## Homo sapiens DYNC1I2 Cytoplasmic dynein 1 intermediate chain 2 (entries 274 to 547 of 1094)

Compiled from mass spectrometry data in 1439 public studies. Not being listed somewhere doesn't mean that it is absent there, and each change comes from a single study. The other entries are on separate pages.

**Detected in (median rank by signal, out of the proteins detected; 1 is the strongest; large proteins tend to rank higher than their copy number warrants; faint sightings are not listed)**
- 3D bone model  no. 760 of 3300 (1 study)
- iPSC-derived dopaminergic neurons  no. 1200 of 8800 (1 study)
- bone marrow stromal cells  no. 700 of 2800 (2 studies, 490 to 900)
- bone marrow mesenchymal progenitor cells  no. 770 of 3500 (1 study)
- HPAC cells  no. 640 of 2400 (3 studies, 420 to 750)
- SK-OV-3 cells  no. 820 of 3900 (5 studies, 470 to 870)
- SiHa cells (Homo sapiens with Human papillomavirus type 16)  no. 820 of 3900 (1 study)
- Huh7 cells (Homo sapiens with Poliovirus)  no. 560 of 1800 (1 study)
- myoblasts  no. 680 of 2700 (2 studies, 580 to 780)
- cardiac organoids  no. 960 of 5200 (2 studies, 860 to 1100)
- tumor pericytes  no. 990 of 5600 (1 study)
- small intestine epithelium  no. 400 of 890 (1 study)
- HepAD38 cells  no. 880 of 4400 (1 study)
- subcutaneous adipose tissue  no. 740 of 3100 (4 studies, 410 to 1100)
- skeletal muscle myotubes  no. 780 of 3400 (2 studies, 750 to 820)
- PSN1 cells  no. 1300 of 8900 (1 study)
- microglia  no. 1100 of 7200 (1 study)
- maternal-fetal contact region  no. 470 of 1200 (1 study)
- iris  no. 710 of 2800 (1 study)
- neuroepithelial stem cells  no. 760 of 3200 (1 study)
- ovarian tumor  no. 1200 of 7300 (3 studies, 770 to 1500)
- SW480 cells  no. 1100 of 6700 (8 studies, middle half 810 to 1400)
- pericytes  no. 1100 of 6500 (1 study)
- sensorimotor cortex  no. 770 of 3200 (1 study)
- HMEC-1 cells  no. 780 of 3300 (1 study)
- middle temporal gyrus  no. 770 of 3200 (1 study)
- HEK293 Flp-In cells  no. 1200 of 8400 (1 study)
- femoral artery  no. 820 of 3600 (1 study)
- HFF-1 cells  no. 930 of 4700 (4 studies, 620 to 1200)
- LS180 cells  no. 1400 of 11000 (1 study)
- 786-O cells  no. 640 of 2200 (1 study)
- HGEK-16 gingival keratinocytes  no. 760 of 3100 (1 study)
- KG-1 cells  no. 1100 of 6000 (1 study)
- neural stem cell spheroids  no. 700 of 2600 (1 study)
- SK-N-SH cells  no. 790 of 3300 (1 study)
- hTERT-BJ-5ta fibroblasts  no. 660 of 2300 (1 study)
- NCI-H1650 cells  no. 800 of 3300 (1 study)
- OE33 cells  no. 930 of 4600 (2 studies, 530 to 1300)
- medial ganglionic eminence  no. 380 of 760 (1 study)
- UPMD2 cells  no. 780 of 3200 (1 study)
- LS1034 cells  no. 1200 of 7900 (1 study)
- SK-N-SH cells (Homo sapiens with West Nile virus)  no. 780 of 3200 (1 study)
- Kasumi-1 cells  no. 980 of 5000 (2 studies, 560 to 1400)
- LUHMES cells  no. 950 of 4700 (2 studies, 300 to 1600)
- SK-N-SH cells (Homo sapiens with Japanese encephalitis virus)  no. 780 of 3200 (1 study)
- MAST109 cells  no. 1300 of 8700 (1 study)
- ACHN cells  no. 810 of 3400 (1 study)
- AC16 cells (Homo sapiens with Severe acute respiratory syndrome coronavirus 2)  no. 920 of 4400 (1 study)
- ES-2 cells  no. 970 of 4800 (1 study)
- pancreatic tumor  no. 990 of 5100 (4 studies, 950 to 1300)
- HCCLM3 cells  no. 1100 of 5800 (1 study)
- OKF6/TERT1 cells  no. 900 of 4100 (1 study)
- Caki-2 cells  no. 800 of 3300 (1 study)
- VCaP cells  no. 1100 of 6300 (2 studies, 590 to 1600)
- lung  no. 780 of 3100 (11 studies, middle half 620 to 1000)
- MEL202 R625G-DEG cells  no. 1200 of 7900 (1 study)
- bone marrow plasma cells  no. 980 of 4900 (2 studies, 680 to 1300)
- WaGa cells (Homo sapiens with Merkel cell polyomavirus)  no. 910 of 4200 (1 study)
- Huh7 cells (Homo sapiens with SARS coronavirus)  no. 1100 of 6500 (1 study)
- intrahepatic cholangiocarcinoma cell lines  no. 730 of 2700 (1 study)
- glomeruli  no. 880 of 3800 (2 studies, 580 to 1200)
- SK-MEL-2 cells  no. 1100 of 6600 (1 study)
- BeWo b30 cells  no. 900 of 4000 (1 study)
- pericytes (Homo sapiens with Severe acute respiratory syndrome coronavirus 2)  no. 1100 of 6500 (1 study)
- NCI-H23 cells  no. 1000 of 5400 (2 studies, 970 to 1100)
- limbal epithelial stem cells  no. 910 of 4100 (1 study)
- PeTa cells  no. 860 of 3700 (1 study)
- granulosa cells  no. 900 of 4000 (4 studies, 560 to 1500)
- HPAF-II cells  no. 740 of 2700 (3 studies, 640 to 970)
- DLD-1 cells  no. 880 of 3800 (9 studies, middle half 740 to 940)
- A2780 cells  no. 1100 of 6100 (4 studies, 780 to 2200)
- fibroblastic foci  no. 740 of 2700 (1 study)
- duodenum  no. 490 of 1200 (1 study)
- podocytes  no. 740 of 2700 (2 studies, 340 to 1100)
- aortic smooth muscle cells  no. 1000 of 5300 (1 study)
- cytotrophoblast progenitor cells  no. 780 of 2900 (1 study)
- patient-derived tumoroids  no. 1200 of 6600 (1 study)
- cultured cancer cells  no. 1300 of 8300 (1 study)
- LN-229 cells  no. 640 of 2000 (2 studies, 560 to 720)
- CHP-212 cells  no. 630 of 1900 (1 study)
- cardiac fibroblasts  no. 820 of 3200 (2 studies, 580 to 1100)
- A431 cells  no. 1100 of 6200 (4 studies, 1000 to 3100)
- spinal cord  no. 410 of 820 (1 study)
- prefrontal cortex  no. 1300 of 8500 (1 study)
- MOLT-16 cells  no. 840 of 3400 (1 study)
- T24 cells  no. 960 of 4400 (4 studies, 620 to 2300)
- glioblastoma  no. 850 of 3400 (8 studies, middle half 740 to 1100)
- premotor cortex  no. 890 of 3700 (1 study)
- lymph node perfusate  no. 560 of 1500 (1 study)
- stem cell-derived cardiomyocyte aggregates  no. 920 of 4000 (1 study)
- HGEK-16 gingival keratinocytes (Homo sapiens with Aggregatibacter aphrophilus)  no. 840 of 3300 (1 study)
- HEK293 cells  no. 1100 of 5500 (52 studies, middle half 960 to 1400)
- Mono-Mac-6 cells  no. 1100 of 6000 (1 study)
- lung tumor  no. 1000 of 4700 (5 studies, 390 to 1200)
- A549-hACE2 cells  no. 1200 of 6700 (1 study)
- SW620 cells  no. 1200 of 6500 (5 studies, 770 to 1700)
- KG-1a cells  no. 1100 of 6000 (1 study)
- kidney tubulointerstitium  no. 1200 of 6800 (1 study)
- KURAMOCHI cells  no. 1000 of 5100 (1 study)
- PNT1A cells  no. 1100 of 5300 (1 study)
- LGG275 astrocytoma cells  no. 1100 of 5300 (1 study)
- AGS cells  no. 1100 of 5300 (3 studies, 440 to 1500)
- bronchoalveolar lavage fluid (Homo sapiens with Severe acute respiratory syndrome coronavirus 2)  no. 400 of 720 (1 study)
- NCI-H1568 cells  no. 1200 of 7200 (1 study)
- MDA-MB-468 cells  no. 1200 of 6200 (4 studies, 860 to 1900)
- HFFF2 cells (Homo sapiens with Human betaherpesvirus 5)  no. 1200 of 6800 (1 study)
- A549-hACE2 cells (Homo sapiens with Severe acute respiratory syndrome coronavirus 2)  no. 1200 of 6700 (1 study)
- substantia nigra  no. 1000 of 4800 (3 studies, 900 to 1700)
- PANC-1 and stellate cell co-culture  no. 700 of 2200 (1 study)
- ABC-1 cells  no. 860 of 3300 (1 study)
- testis  no. 930 of 3900 (2 studies, 660 to 1200)
- HEL cells  no. 1100 of 5500 (1 study)
- epidermal keratinocytes  no. 810 of 2900 (3 studies, 580 to 1600)
- iPSC-derived astrocytes  no. 1200 of 6800 (4 studies, 490 to 3000)
- esophagus  no. 1000 of 4600 (4 studies, 590 to 1900)
- colon mucosa  no. 910 of 3700 (4 studies, 820 to 1000)
- Mast97 cells  no. 1400 of 8700 (1 study)
- ECRF24 cells  no. 860 of 3300 (1 study)
- Expi293F cells  no. 870 of 3400 (1 study)
- Ewing sarcoma xenograft tumors (Homo sapiens with Mus musculus)  no. 1100 of 5600 (1 study)
- HAP1 cells  no. 1300 of 7000 (12 studies, middle half 970 to 1400)
- oral squamous cell carcinoma  no. 1000 of 4600 (1 study)
- glioblastoma stem cells  no. 880 of 3400 (1 study)
- kidney cortex  no. 1000 of 4600 (2 studies, 880 to 1200)
- skin organoid epidermis  no. 1300 of 7100 (1 study)
- osteoblasts  no. 1300 of 7100 (1 study)
- MO3.13 cells  no. 620 of 1700 (3 studies, 460 to 990)
- MOLT-4 cells  no. 1100 of 5600 (2 studies, 1100 to 1200)
- embryo  no. 520 of 1200 (1 study)
- high-grade glioma  no. 890 of 3500 (2 studies, 750 to 1000)
- HaCaT cells  no. 1100 of 4900 (6 studies, 800 to 1400)
- KMS-34 cells  no. 1000 of 4700 (1 study)
- T-REx-293 cells  no. 1300 of 7100 (2 studies)
- KBM-7 cells  no. 1300 of 7500 (1 study)
- umbilical vein endothelial cells  no. 980 of 4100 (6 studies, 490 to 1200)
- HFF-1 cells (Homo sapiens with Human betaherpesvirus 5)  no. 1100 of 5100 (1 study)
- imBMEP-A cells  no. 900 of 3500 (1 study)
- HK-2 cells (Homo sapiens with Severe acute respiratory syndrome coronavirus 2)  no. 1000 of 4300 (1 study)
- Huh7 cells  no. 1300 of 6900 (13 studies, middle half 1000 to 1700)
- iPSC-derived cardiomyocyte differentiation culture  no. 1000 of 4400 (1 study)
- iPSC-derived cardiomyocytes  no. 1000 of 4600 (8 studies, middle half 700 to 1400)
- mammary xenograft tumor (Homo sapiens with Mus musculus)  no. 1400 of 8100 (1 study)
- WI-38 cells  no. 770 of 2500 (1 study)
- SUIT-2 cells  no. 730 of 2300 (2 studies, 710 to 760)
- menstrual blood-derived mesenchymal stem cells  no. 550 of 1300 (1 study)
- SK-N-BE(2) cells (Homo sapiens with Human alphaherpesvirus 3)  no. 1100 of 5600 (1 study)
- induced pluripotent stem cells  no. 1300 of 7000 (20 studies, middle half 1000 to 1600)
- IGROV1 cells  no. 1100 of 5200 (1 study)
- KCNR cells  no. 1400 of 8700 (1 study)
- SNU-387 cells  no. 1200 of 6300 (2 studies, 910 to 1500)
- iPSC-derived retinal pigment epithelium  no. 1300 of 7600 (1 study)
- LP-1 cells  no. 1400 of 8100 (1 study)
- WM-266-4 cells  no. 770 of 2500 (1 study)
- right atrium  no. 1100 of 5200 (2 studies)
- BT-474 cells  no. 1200 of 5800 (4 studies, 990 to 2100)
- HSB-2 cells  no. 900 of 3300 (1 study)
- OPM-2 cells  no. 1400 of 8100 (1 study)
- SK-N-SH cells (Homo sapiens with Severe acute respiratory syndrome coronavirus 2)  no. 1100 of 4600 (1 study)
- pelvis bone marrow  no. 1200 of 5500 (1 study)
- liver metastasis  no. 1300 of 7000 (1 study)
- A549 cells (Homo sapiens with Human adenovirus C serotype 5)  no. 1200 of 5600 (1 study)
- infrarenal aorta  no. 760 of 2300 (1 study)
- kidney tubules  no. 1100 of 5000 (1 study)
- hematopoietic stem cells  no. 920 of 3500 (1 study)
- fibroblasts  no. 1200 of 5700 (6 studies, 790 to 2300)
- 1BR3-hTERT cells  no. 1300 of 7400 (1 study)
- EOL-1 cells  no. 1200 of 5900 (1 study)
- ME-1 cells  no. 1200 of 5800 (1 study)
- HPB-ALL cells  no. 900 of 3200 (1 study)
- endometrium  no. 990 of 4000 (1 study)
- SUM159PT cells  no. 1200 of 5600 (5 studies, 940 to 3600)
- pericytes (Homo sapiens with Human immunodeficiency virus 1 with Severe acute respiratory syndrome coronavirus 2)  no. 1300 of 6500 (1 study)
- macrophages  no. 950 of 3600 (2 studies, 810 to 1100)
- iPSC-derived neural stem cells (Homo sapiens with Dengue virus)  no. 610 of 1500 (1 study)
- HPDE cells  no. 800 of 2500 (1 study)
- LM2 cells  no. 1400 of 7400 (1 study)
- lung airway cells  no. 610 of 1500 (1 study)
- iPSC-derived neural stem cells  no. 620 of 1500 (1 study)
- SU.86.86 cells  no. 1400 of 7900 (1 study)
- HFF-1 cells (Homo sapiens with Monkeypox virus)  no. 880 of 3000 (1 study)
- H9 embryonic stem cells  no. 1100 of 4600 (1 study)
- urinary bladder  no. 1100 of 4600 (1 study)
- Caco-2 cells  no. 1100 of 4900 (6 studies, 810 to 2000)
- giant cell tumor of bone cells  no. 1300 of 7000 (1 study)
- iPSC-derived cardiac cells  no. 1300 of 6800 (1 study)
- left atrium  no. 1200 of 5300 (1 study)
- cancer-associated fibroblasts  no. 1300 of 6700 (2 studies, 1100 to 1500)
- HMy2.C1R cells  no. 1400 of 7700 (1 study)
- bone marrow-derived mesenchymal stromal cells  no. 410 of 650 (1 study)
- adipocytes  no. 980 of 3700 (2 studies, 960 to 1000)
- visceral adipose tissue  no. 760 of 2300 (3 studies, 660 to 850)
- A549 cells (Homo sapiens with Influenza B virus)  no. 1200 of 5300 (1 study)
- TEX cells  no. 1300 of 6800 (1 study)
- HGEK-16 gingival keratinocytes (Homo sapiens with Aggregatibacter actinomycetemcomitans)  no. 930 of 3300 (1 study)
- monocytes  no. 870 of 2900 (4 studies, 670 to 1800)
- AsPC-1 cells  no. 1000 of 4000 (3 studies, 1000 to 1100)
- CD34+ hematopoietic stem/progenitor cells  no. 1300 of 7000 (1 study)
- left atrial appendage  no. 760 of 2200 (1 study)
- peripheral blood AML blasts  no. 1200 of 5500 (1 study)
- JSQ-3 cells  no. 920 of 3300 (1 study)
- P12-ICHIKAWA cells  no. 940 of 3300 (1 study)
- neuroblastoma cells  no. 850 of 2700 (2 studies, 380 to 1300)
- colon cancer cells  no. 1300 of 6100 (1 study)
- IMR-32 cells  no. 920 of 3200 (1 study)
- MCF7-TR cells  no. 580 of 1300 (1 study)
- MCF7 and T47D cells  no. 1400 of 7400 (1 study)
- colon  no. 1100 of 4300 (9 studies, middle half 860 to 1200)
- MKL-1 cells (Homo sapiens with Merkel cell polyomavirus)  no. 1000 of 3900 (1 study)
- NT2-D1 cells  no. 1100 of 4800 (1 study)
- K562 cells  no. 1300 of 5900 (21 studies, middle half 990 to 1600)
- medulloblastoma tumor  no. 1500 of 8300 (1 study)
- patient-derived glioblastoma cells  no. 1100 of 4100 (1 study)
- Huh7 cells (Homo sapiens with Dengue virus)  no. 710 of 1800 (1 study)
- EGI-1 cells  no. 1300 of 5800 (1 study)
- Panc 10.05 cells  no. 1200 of 5500 (1 study)
- dorsolateral prefrontal cortex  no. 890 of 2800 (1 study)
- SNU-C5 cells (Homo sapiens with Escherichia coli)  no. 1600 of 9100 (1 study)
- peripheral blood leukocytes  no. 1100 of 4100 (1 study)
- U2OS cells  no. 1200 of 5000 (19 studies, middle half 1000 to 1500)
- NIH:OVCAR-3 cells  no. 1200 of 4900 (1 study)
- OCI-AML2 cells  no. 1300 of 6100 (1 study)
- U937 cells  no. 1300 of 5800 (5 studies, 810 to 1400)
- RS4;11 cells  no. 1300 of 5800 (1 study)
- cancer cell lines  no. 1400 of 6900 (2 studies, 740 to 2100)
- pluripotent stem cells  no. 1300 of 5600 (1 study)
- peripheral blood mononuclear cells  no. 1300 of 5900 (5 studies, 670 to 2100)
- skin  no. 990 of 3400 (11 studies, middle half 900 to 1100)
- OE19 cells  no. 960 of 3200 (1 study)
- LS174T cells  no. 1200 of 4700 (2 studies)
- T-ALL cells  no. 1200 of 4800 (2 studies)
- HD-MB03 cells  no. 1100 of 4300 (2 studies, 850 to 1400)
- Calu-3 cells (Homo sapiens with Severe acute respiratory syndrome coronavirus 2)  no. 1500 of 7400 (4 studies, 1000 to 2000)
- RPMI-8226 cells  no. 1300 of 6200 (2 studies, 920 to 1800)
- HEK293T cells  no. 1200 of 5300 (45 studies, middle half 910 to 1700)
- cerebral cortex  no. 1300 of 5500 (5 studies, 420 to 1300)
- KYSE-270 cells  no. 1600 of 8300 (1 study)
- gingiva  no. 650 of 1400 (1 study)
- pancreatic ductal adenocarcinoma xenograft (Homo sapiens with Mus musculus)  no. 900 of 2800 (1 study)
- RC-K8 cells  no. 1500 of 7800 (1 study)
- adipose-derived stem cells  no. 950 of 3100 (1 study)
- cartilage chondrocytes  no. 960 of 3100 (1 study)
- SET-2 cells  no. 1300 of 5900 (1 study)
- monocyte-derived macrophages  no. 1100 of 4300 (9 studies, middle half 700 to 1300)
- T cells  no. 1100 of 3700 (7 studies, 820 to 1400)
- SCC61 cells  no. 990 of 3300 (1 study)
- MCF-7 cells  no. 1200 of 4600 (32 studies, middle half 970 to 1500)
- A431/CCKBR cells  no. 1000 of 3500 (1 study)
- SW1463 cells  no. 1600 of 8600 (1 study)
- alveolar type 2 epithelial cells  no. 880 of 2600 (1 study)
- C3A cells  no. 1000 of 3400 (1 study)
- embryoid bodies  no. 1500 of 7200 (1 study)
- melanoma  no. 1500 of 7300 (3 studies, 770 to 1500)
- A549 cells (Homo sapiens with Severe acute respiratory syndrome coronavirus 2)  no. 1100 of 4100 (4 studies, 1000 to 1300)
- THP-1 macrophages  no. 1100 of 4000 (10 studies, middle half 870 to 1400)
- brain  no. 1200 of 4700 (5 studies, 550 to 1500)
- Hs 766T cells  no. 850 of 2400 (2 studies, 840 to 870)
- HEK293T cells (Homo sapiens with Human immunodeficiency virus 2)  no. 500 of 820 (1 study)
- SK-BR-3 cells  no. 1300 of 5600 (3 studies, 620 to 1900)
- JeKo-1 cells  no. 1300 of 5500 (1 study)
- SW48 cells  no. 1000 of 3400 (1 study)
- esophageal epithelium  no. 880 of 2500 (1 study)
- HL-60 cells  no. 1300 of 5500 (4 studies, 1100 to 1700)
- osteosarcoma cells  no. 1500 of 7100 (1 study)
- leukemic stem/progenitor cells  no. 1600 of 7800 (1 study)
- SIG-M5 cells  no. 1300 of 5800 (1 study)
- adrenal gland  no. 1400 of 6300 (3 studies, 1200 to 1700)
- pancreatic tumor stroma  no. 770 of 1900 (1 study)
- HCC1937 cells  no. 1100 of 4100 (1 study)
- RD cells (Homo sapiens with Enterovirus A71)  no. 900 of 2600 (1 study)
- H460 cells  no. 1200 of 4800 (2 studies, 1200 to 1300)
- neutrophils  no. 980 of 3100 (4 studies, 780 to 1200)
- transplanted colon organoids  no. 1200 of 4700 (1 study)
- air-liquid interface bronchial epithelial cultures (Homo sapiens with Rhinovirus C)  no. 780 of 1900 (1 study)
- HFE cells  no. 720 of 1700 (1 study)